Title: Drosophila melanogaster Jon66Ci (Jonah 66Ci) [Q9VSJ1]

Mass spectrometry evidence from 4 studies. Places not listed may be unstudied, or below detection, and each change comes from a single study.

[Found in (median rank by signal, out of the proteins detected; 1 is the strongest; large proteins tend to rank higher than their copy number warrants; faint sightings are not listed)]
midgut  #230 of 1400 (1 study)
larva  #840 of 5100 (2 studies, 590 to 1100)

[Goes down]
dissected guts of adult female Drosophila melanogaster; P. entomophila infection (16 h) vs uninfected: quantified only in female uninfected (n=5)